Zinc finger CCCH-type with G patch domain-containing protein (ZGPAT) in Homo sapiens (entries 1 to 185 of 370)

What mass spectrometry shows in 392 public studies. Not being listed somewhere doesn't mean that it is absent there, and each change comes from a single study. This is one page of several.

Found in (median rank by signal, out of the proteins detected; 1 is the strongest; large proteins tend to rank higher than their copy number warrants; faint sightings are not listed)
  OE33 cells; rank 910 of 3700 (1 study)
  143B cells; rank 1200 of 4500 (1 study)
  Merkel cell carcinoma xenograft tumor (Homo sapiens with Mus musculus); rank 2000 of 11000 (1 study)
  T-ALL cells; rank 1800 of 7500 (1 study)
  Hep3B2.1-7 cells; rank 1800 of 6600 (1 study)
  metastatic pancreatic ductal adenocarcinoma tumor; rank 1900 of 7000 (1 study)
  cultured breast cell line; rank 1900 of 6900 (1 study)
  SNU-423 cells; rank 1900 of 6600 (1 study)
  NCI-H929 cells; rank 2300 of 8500 (1 study)
  AMO-1 cells; rank 1300 of 2600 (1 study)
  SK-MEL-147 cells; rank 2300 of 8000 (1 study)
  MD55A3 cells; rank 2300 of 7700 (1 study)
  K029A cells; rank 2100 of 6600 (1 study)
  cancer-associated fibroblasts; rank 2200 of 6400 (1 study)
  VL-17A cells; rank 2100 of 6100 (1 study)
  DU145 cells; rank 2200 of 6200 (2 studies, 1200 to 3100)
  A549-ACE2 cells (Homo sapiens with Severe acute respiratory syndrome-related coronavirus); rank 2100 of 5700 (1 study)
  LN-229 cells; rank 1500 of 2900 (1 study)
  OE19 cells; rank 1600 of 3200 (1 study)
  Ishikawa cells; rank 1800 of 3900 (1 study)
  LM2 cells; rank 2400 of 7400 (1 study)
  NCI-H1975 cells; rank 2600 of 7900 (1 study)
  A549-ACE2 cells (Homo sapiens with Severe acute respiratory syndrome coronavirus 2); rank 2200 of 5700 (1 study)
  A549-ACE2 cells; rank 2200 of 5700 (1 study)
  cancer cell lines; rank 2500 of 6900 (2 studies, 1500 to 3500)
  MOLT-4 cells; rank 2200 of 5600 (2 studies, 1800 to 2600)
  Burkitt lymphoma tumor; rank 2100 of 4900 (1 study)
  QH cells; rank 1800 of 3500 (1 study)
  urothelial tumoroids; rank 1900 of 3800 (1 study)
  DKFZ-BT66 cells; rank 2300 of 5700 (1 study)
  Flp-In T-REx 293 cells; rank 2800 of 8300 (1 study)
  SiHa cells (Homo sapiens with Human papillomavirus type 16); rank 2000 of 3900 (1 study)
  451Lu cells; rank 2000 of 4000 (1 study)
  HUVEC-CS cells; rank 2400 of 5900 (1 study)
  SNU-C5 cells (Homo sapiens with Escherichia coli); rank 3000 of 9100 (1 study)
  LPS141 cells; rank 2900 of 8200 (1 study)
  SNU-C5 cells; rank 2900 of 8000 (1 study)
  RKO cells; rank 2700 of 7000 (5 studies, 2400 to 3900)
  1321N1 cells; rank 3400 of 11000 (1 study)
  JJN-3 cells; rank 3000 of 8400 (1 study)
  1BR3-hTERT cells; rank 2800 of 7400 (1 study)
  CHME3 cells; rank 2000 of 3800 (1 study)
  SK-MEL-28 cells; rank 3500 of 11000 (1 study)
  Kasumi-1 cells; rank 1800 of 3000 (1 study)
  HMC3 cells; rank 3000 of 8100 (2 studies, 2800 to 3200)
  SK-MEL-239 cells; rank 2300 of 4700 (1 study)
  SD-1 cells; rank 2600 of 5700 (1 study)
  Huh7 cells (Homo sapiens with MERS coronavirus); rank 2800 of 6900 (1 study)
  NALM-6 cells; rank 3100 of 8100 (1 study)
  lung microvascular endothelial cells; rank 2300 of 4600 (1 study)
  UT-7 cells; rank 2600 of 5900 (1 study)
  melanoma; rank 3000 of 7400 (2 studies, 2200 to 3800)
  T cells; rank 2200 of 4000 (1 study)
  D283 Med cells; rank 3500 of 9600 (1 study)
  bone marrow plasma cells; rank 2700 of 5900 (1 study)
  HaCaT cells; rank 3300 of 8400 (3 studies, 3200 to 5200)
  OPM-2 cells; rank 3300 of 8100 (1 study)
  NCI-H23 cells; rank 2800 of 6100 (2 studies, 2000 to 3700)
  EA.hy926 cells; rank 3200 of 7900 (2 studies, 3000 to 3400)
  BLM cells; rank 3200 of 7700 (1 study)
  CCRF-CEM cells; rank 2200 of 3600 (1 study)
  MCF7 and T47D cells; rank 3200 of 7400 (1 study)
  NLF cells; rank 2200 of 3600 (1 study)
  A375R cells; rank 2800 of 5600 (1 study)
  RC-K8 cells; rank 3300 of 7800 (1 study)
  H1792 cells; rank 2000 of 2900 (1 study)
  DKFZ-BT40 cells; rank 2800 of 5600 (1 study)
  MM.1S cells; rank 3000 of 6400 (6 studies, 490 to 3700)
  Jurkat cells; rank 3100 of 6700 (12 studies, middle half 2900 to 3500)
  SW480 cells; rank 3200 of 6900 (7 studies, 1600 to 4900)
  CD3+ T cells; rank 2100 of 3100 (1 study)
  JeKo-1 cells; rank 2900 of 5500 (1 study)
  BeWo b30 cells; rank 2300 of 3400 (1 study)
  naive T cells; rank 2900 of 5400 (1 study)
  A375 cells; rank 3100 of 6200 (9 studies, middle half 2600 to 3400)
  PL-21 cells; rank 3000 of 5700 (1 study)
  LOUCY cells; rank 2400 of 3600 (1 study)
  MIA PaCa-2 cells; rank 3100 of 6100 (3 studies, 2800 to 5500)
  HL-60 cells; rank 2800 of 4800 (2 studies, 2500 to 3000)
  CD4+CCR6+ T cells; rank 2800 of 5000 (1 study)
  OCI-AML2 cells; rank 3100 of 6100 (1 study)
  Caco-2 cells; rank 3000 of 5700 (4 studies, 960 to 3100)
  Caco-2 cells (Homo sapiens with Severe acute respiratory syndrome coronavirus 2); rank 2800 of 4900 (3 studies, 2800 to 3100)
  AsPC-1 cells; rank 3300 of 6700 (1 study)
  Calu-3 cells (Homo sapiens with Severe acute respiratory syndrome coronavirus 2); rank 3500 of 7400 (3 studies, 3500 to 5200)
  C-28/I2 cells; rank 2500 of 3800 (1 study)
  NB4 cells; rank 3200 of 6000 (1 study)
  exocrine pancreas parenchyma; rank 3200 of 5900 (1 study)
  SU.86.86 cells; rank 3700 of 7900 (1 study)
  HaCaT cells (Homo sapiens with Human alphaherpesvirus 1); rank 3400 of 6600 (1 study)
  LS1034 cells; rank 3700 of 7900 (1 study)
  HepG2 cells; rank 3300 of 6200 (19 studies, middle half 2800 to 3600)
  SET-2 cells; rank 3200 of 5900 (1 study)
  RD cells; rank 3700 of 7700 (2 studies, 3500 to 3900)
  PLB-985 cells; rank 3200 of 5900 (1 study)
  GAMG cells; rank 3500 of 7000 (2 studies, 3000 to 4000)
  memory T cells; rank 3100 of 5500 (1 study)
  Ewing sarcoma cells; rank 3600 of 7300 (1 study)
  TIG-3 cells; rank 3500 of 6700 (1 study)
  KYSE-270 cells; rank 3900 of 8300 (1 study)
  stem cell-derived cerebral organoids; rank 3200 of 5600 (1 study)
  iPSC-derived microglia; rank 3400 of 6500 (1 study)
  ovarian clear cell carcinoma cells; rank 3300 of 6100 (1 study)
  CD34+ hematopoietic stem/progenitor cells; rank 3600 of 7000 (1 study)
  fibroblasts (Homo sapiens with Human betaherpesvirus 5); rank 3600 of 6900 (1 study)
  THP-1 cells; rank 3100 of 5200 (4 studies, 2500 to 4000)
  MCF7 cells; rank 3600 of 6900 (13 studies, middle half 3100 to 4300)
  dermal microvascular endothelial cells; rank 3500 of 6700 (2 studies, 3300 to 3800)
  SW1990 cells; rank 3600 of 7000 (1 study)
  OCI-AML3 cells; rank 3400 of 6000 (1 study)
  iPSC-derived neural cells; rank 4000 of 8300 (1 study)
  OCI-AML5 cells; rank 3400 of 5900 (1 study)
  HCT116 cells; rank 3700 of 7200 (11 studies, middle half 3500 to 4200)
  ARPE-19 cells; rank 4000 of 8300 (1 study)
  T24 cells; rank 3900 of 7700 (2 studies, 3500 to 4200)
  mesenchymal stem cells; rank 3600 of 6800 (1 study)
  SK-MEL-2 cells; rank 3600 of 6600 (1 study)
  AML cells; rank 3600 of 6600 (1 study)
  SK-N-BE(2) cells; rank 3400 of 6000 (1 study)
  GSC456 glioblastoma stem cells; rank 3700 of 7000 (1 study)
  iPSC-derived myoblasts; rank 3400 of 5700 (1 study)
  stem cell-derived islets; rank 3000 of 4700 (1 study)
  prostate cancer cells; rank 4100 of 8400 (2 studies, 2600 to 5600)
  ME-1 cells; rank 3400 of 5800 (1 study)
  MM6 cells; rank 3400 of 5900 (1 study)
  EOL-1 cells; rank 3400 of 5900 (1 study)
  LP-1 cells; rank 4000 of 8100 (1 study)
  colorectal cancer organoids; rank 3500 of 6200 (1 study)
  U-87 MG cells; rank 4000 of 7900 (2 studies, 3400 to 4500)
  HFFF-TERT fibroblasts (Homo sapiens with Human betaherpesvirus 5); rank 4000 of 7800 (1 study)
  EGI-1 cells; rank 3400 of 5800 (1 study)
  colon cancer cells; rank 3500 of 6100 (1 study)
  SKOV3-IP1 cells; rank 3600 of 6300 (1 study)
  placenta barrier model; rank 3800 of 7000 (1 study)
  RCC4 cells; rank 3600 of 6300 (1 study)
  BT-474 cells; rank 3500 of 6100 (3 studies, 3100 to 5300)
  KG-1a cells; rank 3500 of 6000 (1 study)
  Huh7 cells (Homo sapiens with SARS coronavirus); rank 3600 of 6500 (1 study)
  CD4+ T cells; rank 4000 of 7700 (2 studies, 3500 to 4500)
  lymphoma cell lines; rank 4400 of 9100 (1 study)
  embryonic stem cells; rank 4100 of 8100 (4 studies, 4000 to 4400)
  Huh7 cells; rank 4000 of 7500 (8 studies, middle half 3700 to 4600)
  induced pluripotent stem cells; rank 4100 of 7800 (12 studies, middle half 3600 to 4800)
  OECM-1 cells; rank 3800 of 6700 (1 study)
  Mono-Mac-6 cells; rank 3600 of 6000 (1 study)
  SIG-M5 cells; rank 3600 of 5800 (1 study)
  hESC-derived organoids; rank 4000 of 7200 (1 study)
  HMy2.C1R cells; rank 4100 of 7700 (1 study)
  HT-1080 cells; rank 4300 of 8500 (2 studies, 4200 to 4500)
  ovarian tumor; rank 4000 of 7300 (1 study)
  embryoid bodies; rank 4000 of 7200 (1 study)
  PANC-1 cells; rank 4000 of 7200 (4 studies, 3600 to 4900)
  HEK293T cells; rank 4000 of 7200 (18 studies, middle half 2800 to 5000)
  PSN1 cells; rank 4500 of 8900 (1 study)
  K562 cells; rank 4000 of 7100 (10 studies, middle half 3900 to 4400)
  HT-29 cells; rank 4500 of 9100 (3 studies, 2600 to 5100)
  glioma stem cells; rank 4400 of 8500 (2 studies, 4300 to 4500)
  HCCLM3 cells; rank 3700 of 5800 (1 study)
  NT2-D1 cells; rank 3400 of 5000 (1 study)
  Hs 578T cells; rank 3500 of 5500 (1 study)
  trophectoderm-like cells; rank 4500 of 8600 (1 study)
  A549 cells (Homo sapiens with Influenza A virus); rank 4500 of 8800 (2 studies, 3900 to 5100)
  kidney tubular epithelial cells; rank 4600 of 9200 (1 study)
  KG-1 cells; rank 3700 of 6000 (1 study)
  T47D cells; rank 3300 of 4800 (1 study)
  LS180 cells; rank 5000 of 11000 (1 study)
  HEK293 cells; rank 4100 of 7200 (22 studies, middle half 3400 to 4900)
  MDA-MB-231 cells; rank 3900 of 6400 (10 studies, middle half 3300 to 4300)
  kidney tubulointerstitium; rank 4000 of 6800 (1 study)
  OCI-Ly1 cells; rank 4300 of 7900 (1 study)
  U2OS cells; rank 4100 of 7200 (6 studies, 2900 to 6100)
  kidney; rank 3900 of 6400 (1 study)
  HEK293 Flp-In cells; rank 4500 of 8400 (1 study)
  HFFF-TERT fibroblasts (Homo sapiens with human cytomegalovirus); rank 4200 of 7300 (1 study)
  peripheral blood leukemia cells; rank 3700 of 5800 (1 study)
  OVCAR-8 cells; rank 4000 of 6600 (1 study)
  A549 cells; rank 4400 of 8000 (10 studies, middle half 3600 to 4900)
  U937 cells; rank 3800 of 5800 (3 studies, 3400 to 4300)
  BT-20 cells; rank 4500 of 8100 (1 study)
  SKM-1 cells; rank 3800 of 6000 (1 study)
  peripheral blood mononuclear cells; rank 3800 of 5900 (2 studies, 3000 to 4600)
  Calu-3 cells; rank 4300 of 7400 (2 studies, 3300 to 5200)
  lentoid bodies; rank 4600 of 8700 (1 study)
  MV4-11 cells; rank 4300 of 7400 (3 studies, 3900 to 5300)
  MelJuSo cells; rank 4100 of 6700 (1 study)